**Zea mays ZEAMMB73_Zm00001d045431 – Enolase 1 [K7V794]**

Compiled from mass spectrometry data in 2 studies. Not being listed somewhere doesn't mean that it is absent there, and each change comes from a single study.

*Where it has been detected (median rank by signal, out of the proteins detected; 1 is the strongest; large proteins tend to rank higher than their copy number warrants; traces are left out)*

* callus; #33 of 1400 (1 study)

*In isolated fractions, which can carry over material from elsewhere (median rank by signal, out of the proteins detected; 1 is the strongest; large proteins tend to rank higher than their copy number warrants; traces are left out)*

* leaf, depleted of abundant proteins; #52 of 2100 (1 study)

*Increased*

* callus induced in culture from mature zygotic embryos of maize Tuxpeño VS-535 vs mature zygotic embryos of maize Tuxpeño VS-535 | callus induced from mature embryo (one month) vs mature embryo | 2.1-fold (n=3)

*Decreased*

* callus induced in culture from immature zygotic embryos of maize Tuxpeño VS-535 vs immature zygotic embryos of maize Tuxpeño VS-535 | callus induced from immature embryo (one month) vs immature embryo | 1.5-fold (n=3)
* mature zygotic embryos of maize Tuxpeño VS-535 vs immature zygotic embryos of maize Tuxpeño VS-535 | mature embryo vs immature embryo | 2-fold (n=3)